## A0A9L0SKS8, ATP synthase F(0) complex subunit g, mitochondrial in Equus caballus

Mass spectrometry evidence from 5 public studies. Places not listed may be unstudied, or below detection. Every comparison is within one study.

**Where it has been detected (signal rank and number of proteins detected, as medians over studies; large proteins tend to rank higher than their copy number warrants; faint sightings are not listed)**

• left ventricle; rank 160 of 2700 (1 study)
• right atrium; rank 190 of 3000 (1 study)
• left atrium; rank 200 of 3100 (1 study)
• sperm; rank 120 of 200 (1 study)
• yolk sac fluid; rank 330 of 660 (1 study)
• endometrium; rank 1000 of 2000 (1 study)
• myofibroblasts; rank 1400 of 3200 (1 study)